Proteins in an enriched membrane fraction from wild-type mouse brain (rows 1–255 of 4594)

Membranes were enriched from whole wild-type mouse brain and their proteins identified by LC-MS/MS. This material served as the reference for comparing brains that lack the secreted Noelin proteins (Olfactomedin-1 to -3), which the study links to anchoring of AMPA-type glutamate receptors at the neuronal surface.

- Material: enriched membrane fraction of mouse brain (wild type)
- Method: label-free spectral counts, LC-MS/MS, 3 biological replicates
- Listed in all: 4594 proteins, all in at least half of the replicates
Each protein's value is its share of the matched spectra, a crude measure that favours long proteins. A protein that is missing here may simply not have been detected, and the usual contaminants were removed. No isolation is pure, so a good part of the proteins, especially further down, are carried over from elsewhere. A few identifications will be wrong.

gene	accession	protein	share (ppm)	known location
Atp1a3	P06687	Sodium/potassium-transporting ATPase subunit alpha-3	20000	cell membrane
Atp1a2	P06686	Sodium/potassium-transporting ATPase subunit alpha-2	8500	membrane and cell membrane
Atp5f1b	P56480	ATP synthase F(1) complex catalytic subunit beta, mitochondrial	7800	mitochondrion
Atp5f1a	Q03265	ATP synthase F(1) complex subunit alpha, mitochondrial	7300	mitochondrion and cell membrane
Sptan1	P16546	Spectrin alpha chain, non-erythrocytic 1	7000	cytoplasm and cytoskeleton
Sptbn1	Q62261	Spectrin beta chain, non-erythrocytic 1	6300	cytoplasm and cytoskeleton
Tuba1b	P05213	Tubulin alpha-1B chain	5800	cytoplasm and cytoskeleton
ACTB	P60709	Actin, cytoplasmic 1	5600	cytoplasm and cytoskeleton
Cnp	P16330	2',3'-cyclic-nucleotide 3'-phosphodiesterase	5200	membrane and melanosome
Tubb2a	P85108	Tubulin beta-2A chain	4900	cytoplasm and cytoskeleton
Atp1a1	Q8VDN2	Sodium/potassium-transporting ATPase subunit alpha-1	4900	cell membrane and basolateral cell membrane
Aldoa	P05064	Fructose-bisphosphate aldolase A	4600	cytoplasm and myofibril
Slc25a4	P48962	ADP/ATP translocase 1	4600	mitochondrion and membrane
Stxbp1	O08599	Syntaxin-binding protein 1	4500	cytoplasm and cytosol
Slc1a2	P43006	Excitatory amino acid transporter 2	4500	cell membrane
Gnao1	P18872	Guanine nucleotide-binding protein G(o) subunit alpha	4300	cell membrane and membrane
Ncam1	P13595	Neural cell adhesion molecule 1	4300	cell membrane
Gapdh	P16858	Glyceraldehyde-3-phosphate dehydrogenase	4200	cytoplasm and cytosol
Dync1h1	Q9JHU4	Cytoplasmic dynein 1 heavy chain 1	4200	cytoplasm and cytoskeleton
Camk2a	P11275	Calcium/calmodulin-dependent protein kinase type II subunit alpha	4100	synapse and postsynaptic density
Plec	Q9QXS1	Plectin	3900	cytoplasm and cytoskeleton
Atp2b2	Q9R0K7	Plasma membrane calcium-transporting ATPase 2	3900	cell membrane and apical cell membrane
Slc25a5	P51881	ADP/ATP translocase 2	3300	mitochondrion and membrane
Tuba1a	P68369	Tubulin alpha-1A chain	3300	cytoplasm and cytoskeleton
Cltc	Q68FD5	Clathrin heavy chain 1	3300	cytoplasmic vesicle membrane and membrane
SYT1	P21579	Synaptotagmin-1	3200	cytoplasmic vesicle and secretory vesicle membrane
Ank2	Q8C8R3	Ankyrin-2	3100	cytoplasm and cytoskeleton
Nsf	P46460	Vesicle-fusing ATPase	3000	cytoplasm
TUBB	P07437	Tubulin beta chain	2900	cytoplasm and cytoskeleton
Gnb1	P54311	Guanine nucleotide-binding protein G(I)/G(S)/G(T) subunit beta-1	2800	
Hk1	P17710	Hexokinase-1	2700	mitochondrion and cytoplasm
Hspa8	P63017	Heat shock cognate 71 kDa protein	2700	cytoplasm and melanosome
Syn1	O88935	Synapsin-1	2700	synapse and Golgi
Ckb	Q04447	Creatine kinase B-type	2500	cytoplasm and cytosol
Atp6v1a	P50516	V-type proton ATPase catalytic subunit A	2500	cytoplasm and cytosol
Myh10	Q61879	Myosin-10	2500	cell projection and lamellipodium
Bsn	O88737	Protein bassoon	2500	cytoplasm and presynaptic active zone
Itpr1	P11881	Inositol 1,4,5-trisphosphate-gated calcium channel ITPR1	2500	endoplasmic reticulum and cytoplasmic vesicle
Cntn1	P12960	Contactin-1	2300	cell membrane
Dpysl2	O08553	Dihydropyrimidinase-related protein 2	2300	cytoplasm and cytosol
Ap2b1	P62944	AP-2 complex subunit beta	2200	cell membrane and membrane
Macf1	Q9QXZ0	Microtubule-actin cross-linking factor 1, isoforms 1/2/3/4	2200	cytoplasm and cytoskeleton
Sv2a	Q9JIS5	Synaptic vesicle glycoprotein 2A	2100	presynapse and cytoplasmic vesicle
Atp2a2	O55143	Sarcoplasmic/endoplasmic reticulum calcium ATPase 2	2100	endoplasmic reticulum and sarcoplasmic reticulum membrane
Myo5a	Q99104	Unconventional myosin-Va	2100	
Eef1a1	P10126	Elongation factor 1-alpha 1	2100	cytoplasm and nucleus
Hspd1	P63038	60 kDa heat shock protein, mitochondrial	2000	mitochondrion
Stx1b	P61264	Syntaxin-1B	2000	membrane
Map1b	P14873	Microtubule-associated protein 1B	1900	cytoplasm and cytoskeleton
Snap25	P60879	Synaptosomal-associated protein 25	1900	cytoplasm and perinuclear region
Ap2a1	P17426	AP-2 complex subunit alpha-1	1900	cell membrane and membrane
Map2	P20357	Microtubule-associated protein 2	1900	cytoplasm and cytoskeleton
Aco2	Q99KI0	Aconitate hydratase, mitochondrial	1900	mitochondrion
Eno1	P17182	Alpha-enolase	1900	cytoplasm and cell membrane
Immt	Q8CAQ8	MICOS complex subunit Mic60	1900	mitochondrion
Map1a	Q9QYR6	Microtubule-associated protein 1A	1800	cytoplasm and cytoskeleton
Glud1	P26443	Glutamate dehydrogenase 1, mitochondrial	1800	mitochondrion and endoplasmic reticulum
Got2	P05202	Aspartate aminotransferase, mitochondrial	1800	mitochondrion and cell membrane
Slc25a12	Q8BH59	Electrogenic aspartate/glutamate antiporter SLC25A12, mitochondrial	1800	mitochondrion
Slc25a3	Q8VEM8	Solute carrier family 25 member 3	1800	mitochondrion
Mdh2	P08249	Malate dehydrogenase, mitochondrial	1700	mitochondrion
Slc4a4	O88343	Electrogenic sodium bicarbonate cotransporter 1	1700	basolateral cell membrane and cell membrane
Slc12a5	Q91V14	Solute carrier family 12 member 5	1700	cell membrane and cell projection
Opa1	P58281	Dynamin-like GTPase OPA1, mitochondrial	1700	mitochondrion
Map6	Q7TSJ2	Microtubule-associated protein 6	1700	cytoplasm and cytoskeleton
Sptb	P15508	Spectrin beta chain, erythrocytic	1700	cytoplasm and cytoskeleton
Syngap1	F6SEU4	Ras/Rap GTPase-activating protein SynGAP	1700	membrane and synapse
Gnai1	B2RSH2	Guanine nucleotide-binding protein G(i) subunit alpha-1	1700	nucleus and cytoplasm
Atp6v1b2	P62814	V-type proton ATPase subunit B, brain isoform	1700	apical cell membrane and melanosome
Epb41l3	Q9WV92	Band 4.1-like protein 3	1600	cytoplasm and cytoskeleton
Ryr2	E9Q401	Ryanodine receptor 2	1600	sarcoplasmic reticulum membrane
Slc1a3	P56564	Excitatory amino acid transporter 1	1600	cell membrane
Atp2b1	G5E829	Plasma membrane calcium-transporting ATPase 1	1600	cell membrane and basolateral cell membrane
PLP1	P60201	Myelin proteolipid protein	1600	cell membrane and myelin membrane
Pkm	P52480	Pyruvate kinase PKM	1600	cytoplasm and nucleus
Ndufs1	Q91VD9	NADH-ubiquinone oxidoreductase 75 kDa subunit, mitochondrial	1600	mitochondrion
Vdac2	Q60930	Non-selective voltage-gated ion channel VDAC2	1600	mitochondrion and membrane
Pi4ka	E9Q3L2	Phosphatidylinositol 4-kinase alpha	1500	cytoplasm and cell membrane
Camk2b	P28652	Calcium/calmodulin-dependent protein kinase type II subunit beta	1500	cytoplasm and cytoskeleton
Hsp90aa1	P07901	Heat shock protein HSP 90-alpha	1500	nucleus and cytoplasm
Uqcrc1	Q9CZ13	Cytochrome b-c1 complex subunit 1, mitochondrial	1500	mitochondrion
RAB3A	P20336	Ras-related protein Rab-3A	1400	cytoplasm and cytosol
Atp1b1	P14094	Sodium/potassium-transporting ATPase subunit beta-1	1400	cell membrane and apical cell membrane
Pfkm	P47857	ATP-dependent 6-phosphofructokinase, muscle type	1400	cytoplasm and cell projection
Cs	Q9CZU6	Citrate synthase, mitochondrial	1400	mitochondrion
Ctnnb1	Q02248	Catenin beta-1	1400	cytoplasm and nucleus
Fasn	P19096	Fatty acid synthase	1400	cytoplasm and melanosome
Rtn4	Q99P72	Reticulon-4	1400	endoplasmic reticulum and cell membrane
Syn2	Q64332	Synapsin-2	1400	synapse
Ckmt1	P30275	Creatine kinase U-type, mitochondrial	1300	mitochondrion
Nfasc	Q810U3	Neurofascin	1300	cell membrane
Nefm	P08553	Neurofilament medium polypeptide	1300	cytoplasm and cytoskeleton
Vdac3	Q60931	Non-selective voltage-gated ion channel VDAC3	1300	mitochondrion and membrane
Atp6v0a1	Q9Z1G4	V-type proton ATPase 116 kDa subunit a 1	1300	cytoplasmic vesicle and clathrin-coated vesicle membrane
Atp5pb	Q9CQQ7	ATP synthase peripheral stalk subunit b, mitochondrial	1300	mitochondrion
Dst	Q91ZU6	Dystonin	1300	cytoplasm and cytoskeleton
Hspa5	P06761	Endoplasmic reticulum chaperone BiP	1300	endoplasmic reticulum and melanosome
Septin7	O55131	Septin-7	1300	cytoplasm and chromosome
Uqcrc2	Q9DB77	Cytochrome b-c1 complex subunit 2, mitochondrial	1300	mitochondrion
Srcin1	Q9QWI6	SRC kinase signaling inhibitor 1	1200	cytoplasm and cytoskeleton
Acsl6	Q91WC3	Long-chain-fatty-acid--CoA ligase 6	1200	mitochondrion and peroxisome
Gpd2	Q64521	Glycerol-3-phosphate dehydrogenase, mitochondrial	1200	mitochondrion
Gprin1	Q3UNH4	G protein-regulated inducer of neurite outgrowth 1	1200	cell membrane and cell projection
Dmxl2	Q8BPN8	DmX-like protein 2	1200	cytoplasmic vesicle and secretory vesicle
Pclo	Q9QYX7	Protein piccolo	1200	presynaptic active zone
Lrp1	Q91ZX7	Prolow-density lipoprotein receptor-related protein 1	1200	cell membrane and membrane
Ogdh	Q60597	2-oxoglutarate dehydrogenase complex component E1	1200	mitochondrion and nucleus
Atp5f1c	Q91VR2	ATP synthase F(1) complex subunit gamma, mitochondrial	1200	mitochondrion
Sv2b	Q8BG39	Synaptic vesicle glycoprotein 2B	1100	cytoplasmic vesicle and secretory vesicle
Ctnna2	Q61301	Catenin alpha-2	1100	cell membrane and cytoplasm
Dld	O08749	Dihydrolipoyl dehydrogenase, mitochondrial	1100	mitochondrion and nucleus
Ank1	Q02357	Ankyrin-1	1100	cytoplasm and cytoskeleton
Scn2a	B1AWN6	Sodium channel protein type 2 subunit alpha	1100	cell membrane
Stx1a	O35526	Syntaxin-1A	1100	cytoplasmic vesicle and secretory vesicle
YWHAE	P62258	14-3-3 protein epsilon	1100	nucleus and cytoplasm
Plxna4	Q80UG2	Plexin-A4	1100	cell membrane
Dlg4	Q62108	Disks large homolog 4	1100	cell membrane and postsynaptic density
Sirt2	Q8VDQ8	NAD-dependent protein deacetylase sirtuin-2	1100	nucleus and cytoplasm
Gnb2	P54313	Guanine nucleotide-binding protein G(I)/G(S)/G(T) subunit beta-2	1100	cytoplasm and perinuclear region
Ptprd	Q64487	Receptor-type tyrosine-protein phosphatase delta	1100	membrane
Ap2a2	P17427	AP-2 complex subunit alpha-2	1100	cell membrane and membrane
Myh9	Q8VDD5	Myosin-9	1100	cytoplasm and cytoskeleton
Nckap1	P28660	Nck-associated protein 1	1100	cell membrane and cell projection
Gpr158	Q8C419	Metabotropic glycine receptor	1100	cell membrane and postsynaptic cell membrane
Ctnnd2	O35927	Catenin delta-2	1100	nucleus and cell junction
Pfkp	Q9WUA3	ATP-dependent 6-phosphofructokinase, platelet type	1100	cytoplasm
Aldoc	P05063	Fructose-bisphosphate aldolase C	1100	
Hsp90b1	P08113	Endoplasmin	1100	endoplasmic reticulum and sarcoplasmic reticulum lumen
Rtn3	Q9ES97	Reticulon-3	1100	endoplasmic reticulum and Golgi
Gria2	P23819	Glutamate receptor 2	1100	cell membrane and postsynaptic cell membrane
Dpp6	Q9Z218	A-type potassium channel modulatory protein DPP6	1100	cell membrane
Nf1	Q04690	Neurofibromin	1000	nucleus and nucleolus
TUBB3	Q13509	Tubulin beta-3 chain	1000	cytoplasm and cytoskeleton
Septin5	Q9Z2Q6	Septin-5	1000	cytoplasm and cytoskeleton
Nptn	P97300	Neuroplastin	1000	cell membrane and postsynaptic density
Ndufs2	Q91WD5	NADH dehydrogenase [ubiquinone] iron-sulfur protein 2, mitochondrial	1000	mitochondrion
Mapt	P10637	Microtubule-associated protein tau	1000	cytoplasm and cytosol
Plcb1	Q9Z1B3	1-phosphatidylinositol 4,5-bisphosphate phosphodiesterase beta-1	1000	nucleus and cytoplasm
Glul	P15105	Glutamine synthetase	1000	cytoplasm and cytosol
Cadm3	Q99N28	Cell adhesion molecule 3	1000	cell membrane and cell junction
Pygb	Q8CI94	Glycogen phosphorylase, brain form	1000	
AHCYL1	O43865	S-adenosylhomocysteine hydrolase-like protein 1	1000	endoplasmic reticulum and cytoplasm
Tomm70	Q9CZW5	Mitochondrial import receptor subunit TOM70	1000	mitochondrion
Cyfip2	Q5SQX6	Cytoplasmic FMR1-interacting protein 2	1000	cytoplasm and nucleus
Ckap5	A2AGT5	Cytoskeleton-associated protein 5	1000	cytoplasm and cytoskeleton
Spta1	P08032	Spectrin alpha chain, erythrocytic 1	1000	cytoplasm and cytoskeleton
Abat	P61922	4-aminobutyrate aminotransferase, mitochondrial	1000	mitochondrion
Synj1	Q8CHC4	Synaptojanin-1	990	cytoplasm and perinuclear region
Canx	P35564	Calnexin	990	endoplasmic reticulum and mitochondrion
Mag	P20917	Myelin-associated glycoprotein	980	cell membrane and membrane raft
Aak1	Q3UHJ0	AP2-associated protein kinase 1	970	cell membrane and membrane
Pde2a	Q922S4	cGMP-dependent 3',5'-cyclic phosphodiesterase	970	cytoplasm and mitochondrion
Myo18a	Q9JMH9	Unconventional myosin-XVIIIa	970	Golgi and cytoplasm
Prkcg	P63318	Protein kinase C gamma type	960	cytoplasm and perinuclear region
Ina	P46660	Alpha-internexin	960	
Tubb2b	Q3KRE8	Tubulin beta-2B chain	950	cytoplasm and cytoskeleton
Atp2b4	Q6Q477	Plasma membrane calcium-transporting ATPase 4	940	membrane and cell projection
Atp6v1c1	Q9Z1G3	V-type proton ATPase subunit C 1	930	cytoplasmic vesicle and secretory vesicle
Cntnap1	O54991	Contactin-associated protein 1	930	membrane and cell junction
Slc3a2	P10852	Amino acid transporter heavy chain SLC3A2	920	apical cell membrane and cell membrane
Sdha	Q8K2B3	Succinate dehydrogenase [ubiquinone] flavoprotein subunit, mitochondrial	920	mitochondrion
Gls	D3Z7P3	Glutaminase kidney isoform, mitochondrial	910	mitochondrion and cytoplasm
Sirpa	P97797	Tyrosine-protein phosphatase non-receptor type substrate 1	900	membrane
Ndufa10	Q99LC3	NADH dehydrogenase [ubiquinone] 1 alpha subcomplex subunit 10, mitochondrial	900	mitochondrion
Vcp	P46462	Transitional endoplasmic reticulum ATPase	900	cytoplasm and cytosol
Gpm6a	P35802	Neuronal membrane glycoprotein M6-a	900	cell membrane and cell projection
Nrxn3	Q6P9K9	Neurexin-3	900	presynaptic cell membrane
Gnai2	P08752	Guanine nucleotide-binding protein G(i) subunit alpha-2	890	cytoplasm and cytoskeleton
Gnaq	P21279	Guanine nucleotide-binding protein G(q) subunit alpha	880	cell membrane and Golgi
Atp8a1	P70704	Phospholipid-transporting ATPase IA	880	cytoplasmic vesicle and secretory vesicle
Ap2m1	P84091	AP-2 complex subunit mu	880	cell membrane and membrane
Atp6v1h	Q8BVE3	V-type proton ATPase subunit H	870	cytoplasmic vesicle and clathrin-coated vesicle membrane
Sbf1	Q6ZPE2	Myotubularin-related protein 5	870	cytoplasm and perinuclear region
RAB1A	P62820	Ras-related protein Rab-1A	870	Golgi and endoplasmic reticulum
Slc17a7	Q3TXX4	Vesicular glutamate transporter 1	860	cytoplasmic vesicle and secretory vesicle
Erc2	Q6PH08	ERC protein 2	860	cytoplasm and synapse
Hsp90ab1	P11499	Heat shock protein HSP 90-beta	860	cytoplasm and melanosome
Add1	Q9QYC0	Alpha-adducin	860	cytoplasm and cytoskeleton
Pc	Q05920	Pyruvate carboxylase, mitochondrial	860	mitochondrion
Nefh	P19246	Neurofilament heavy polypeptide	850	cytoplasm and cytoskeleton
Pdha1	P35486	Pyruvate dehydrogenase E1 component subunit alpha, somatic form, mitochondrial	850	mitochondrion
Plxna1	P70206	Plexin-A1	850	cell membrane
Idh3a	Q9D6R2	Isocitrate dehydrogenase [NAD] subunit alpha, mitochondrial	840	mitochondrion
Myh14	Q6URW6	Myosin-14	840	
Lrrc7	Q80TE7	Leucine-rich repeat-containing protein 7	840	cytoplasm and postsynaptic density
Epb41l2	O70318	Band 4.1-like protein 2	840	cytoplasm and cytoskeleton
Vamp2	P63044	Vesicle-associated membrane protein 2	830	cytoplasmic vesicle and secretory vesicle
Cadps	Q80TJ1	Calcium-dependent secretion activator 1	830	synapse and cytoplasmic vesicle
Lrpprc	Q6PB66	Leucine-rich PPR motif-containing protein, mitochondrial	830	mitochondrion and nucleus
Gap43	P06837	Neuromodulin	830	cell membrane and cell projection
Dnm3	Q8BZ98	Dynamin-3	820	cytoplasm and cytoskeleton
Sucla2	Q9Z2I9	Succinate--CoA ligase [ADP-forming] subunit beta, mitochondrial	820	mitochondrion
Eef2	P58252	Elongation factor 2	810	cytoplasm and nucleus
Septin11	B3GNI6	Septin-11	810	cytoplasm and cytoskeleton
Slc8a2	Q8K596	Sodium/calcium exchanger 2	810	cell membrane and basolateral cell membrane
Slc4a10	Q5DTL9	Sodium-driven chloride bicarbonate exchanger	810	basolateral cell membrane and apical cell membrane
Napb	P28663	Beta-soluble NSF attachment protein	810	membrane
Hyou1	Q9JKR6	Hypoxia up-regulated protein 1	810	endoplasmic reticulum
Clasp2	Q8BRT1	CLIP-associating protein 2	810	cytoplasm and cytoskeleton
Map4	P27546	Microtubule-associated protein 4	810	cytoplasm and cytoskeleton
Hadha	Q8BMS1	Trifunctional enzyme subunit alpha, mitochondrial	800	mitochondrion
Baiap2	Q8BKX1	BAR/IMD domain-containing adapter protein 2	800	cytoplasm and membrane
Cntnap2	Q9CPW0	Contactin-associated protein-like 2	800	membrane and cell projection
Dctn1	O08788	Dynactin subunit 1	800	cytoplasm and cytoskeleton
Shank1	D3YZU1	SH3 and multiple ankyrin repeat domains protein 1	800	cytoplasm and synapse
Camkv	Q3UHL1	CaM kinase-like vesicle-associated protein	800	cell membrane and cytoplasmic vesicle membrane
Ntm	Q99PJ0	Neurotrimin	800	cell membrane
Nefl	P08551	Neurofilament light polypeptide	790	cell projection and axon
Letm1	Q9Z2I0	Mitochondrial proton/calcium exchanger protein	790	mitochondrion
Pdia3	P27773	Protein disulfide-isomerase A3	790	endoplasmic reticulum and melanosome
Rps27a	P62982	Ubiquitin-ribosomal protein eS31 fusion protein	790	cytoplasm and nucleus
Ptprs	B0V2N1	Receptor-type tyrosine-protein phosphatase S	790	cell membrane and cell projection
Uba1	Q02053	Ubiquitin-like modifier-activating enzyme 1	790	cytoplasm and mitochondrion
Gja1	P23242	Gap junction alpha-1 protein	780	cell membrane and cell junction
Dlat	Q8BMF4	Dihydrolipoyllysine-residue acetyltransferase component of pyruvate dehydrogenase complex, mitochondrial	780	mitochondrion
Ganab	Q8BHN3	Neutral alpha-glucosidase AB	780	endoplasmic reticulum and Golgi
Caskin1	Q6P9K8	Caskin-1	780	cytoplasm
Adam22	Q9R1V6	Disintegrin and metalloproteinase domain-containing protein 22	780	cell membrane and cell projection
Nrxn1	Q9CS84	Neurexin-1	770	presynaptic cell membrane
Wdr7	Q920I9	WD repeat-containing protein 7	770	
Trio	Q0KL02	Triple functional domain protein	770	cytoplasm and cell projection
Hspa9	P38647	Stress-70 protein, mitochondrial	770	mitochondrion and nucleus
Ndufv1	Q91YT0	NADH dehydrogenase [ubiquinone] flavoprotein 1, mitochondrial	770	mitochondrion
Calr	P14211	Calreticulin	770	endoplasmic reticulum and cytoplasm
Iqsec2	Q5DU25	IQ motif and SEC7 domain-containing protein 2	770	cytoplasm
Flot1	O08917	Flotillin-1	760	cell membrane and endosome
Shank3	Q4ACU6	SH3 and multiple ankyrin repeat domains protein 3	760	cytoplasm and synapse
Acsbg1	Q99PU5	Long-chain-fatty-acid--CoA ligase ACSBG1	750	cytoplasm and cytoplasmic vesicle
Rtn1	Q8K0T0	Reticulon-1	750	endoplasmic reticulum and Golgi
Got1	P05201	Aspartate aminotransferase, cytoplasmic	750	cytoplasm
Igsf8	Q8R366	Immunoglobulin superfamily member 8	750	cell membrane
Gna13	P27601	Guanine nucleotide-binding protein subunit alpha-13	750	membrane and melanosome
Pdhb	Q9D051	Pyruvate dehydrogenase E1 component subunit beta, mitochondrial	750	mitochondrion
Cit	P49025	Citron Rho-interacting kinase	750	cytoplasm
Bin1	O08539	Myc box-dependent-interacting protein 1	740	nucleus and cytoplasm
Grin2b	Q01097	Glutamate receptor ionotropic, NMDA 2B	740	cell membrane and postsynaptic cell membrane
Glg1	Q61543	Golgi apparatus protein 1	740	cell membrane and Golgi
Gdi1	P50396	Rab GDP dissociation inhibitor alpha	740	cytoplasm and Golgi
Cand1	Q6ZQ38	Cullin-associated NEDD8-dissociated protein 1	740	cytoplasm and nucleus
Tufm	Q8BFR5	Elongation factor Tu, mitochondrial	740	mitochondrion
Ank3	G5E8K5	Ankyrin-3	740	cytoplasm and cytoskeleton
Ndrg2	Q9QYG0	Protein NDRG2	730	cytoplasm and perinuclear region
Stxbp5l	Q5DQR4	Syntaxin-binding protein 5-like	730	cytoplasm and cell membrane
Hspa12a	Q8K0U4	Heat shock 70 kDa protein 12A	720	cytoplasm and nucleus
Ttc7b	E9Q6P5	Tetratricopeptide repeat protein 7B	720	cytoplasm and cytosol
Nrcam	Q810U4	Neuronal cell adhesion molecule	710	cell membrane and cell projection
Nomo1	Q6GQT9	BOS complex subunit NOMO1	710	endoplasmic reticulum
Ppp2r1a	Q76MZ3	Serine/threonine-protein phosphatase 2A 65 kDa regulatory subunit A alpha isoform	710	cytoplasm and nucleus
Dlg2	Q91XM9	Disks large homolog 2	700	cell membrane and postsynaptic density
Atp5po	Q9DB20	ATP synthase peripheral stalk subunit OSCP, mitochondrial	700	mitochondrion
Uggt1	Q6P5E4	UDP-glucose:glycoprotein glucosyltransferase 1	700	endoplasmic reticulum
Cacna1e	Q61290	Voltage-dependent R-type calcium channel subunit alpha-1E	700	membrane
Fh	P97807	Fumarate hydratase, mitochondrial	700	mitochondrion and cytoplasm
Ppp3ca	P63328	Protein phosphatase 3 catalytic subunit alpha	690	cytoplasm and cell membrane
Efr3b	Q6ZQ18	Protein EFR3 homolog B	690	cell membrane and cytoplasm

The list is led by the sodium/potassium pump alpha-3 and alpha-2 subunits, mitochondrial ATP synthase, spectrins and tubulins, as expected for brain membranes that carry mitochondria and cytoskeleton. Synaptic proteins such as syntaxin-binding protein 1, synaptotagmin-1, synapsin-1, bassoon and SNAP-25 rank high, along with the glial glutamate transporter EAAT2 and the myelin enzyme CNP, so neurons, astrocytes and oligodendrocytes all contribute.